RPL26B – Large ribosomal subunit protein uL24 in Candida albicans [A0A1D8PCQ5]

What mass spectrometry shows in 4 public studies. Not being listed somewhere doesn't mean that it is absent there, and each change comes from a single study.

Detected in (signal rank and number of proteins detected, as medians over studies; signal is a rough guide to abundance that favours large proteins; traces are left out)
- cultured cells | #110 of 3600 (3 studies, 70 to 180)
- bone marrow-derived macrophages (Mus musculus with Candida albicans) | #330 of 9300 (1 study)

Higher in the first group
- Candida albicans cells | 60 min copper stress vs before copper, wild type | 1.5-fold (n=2)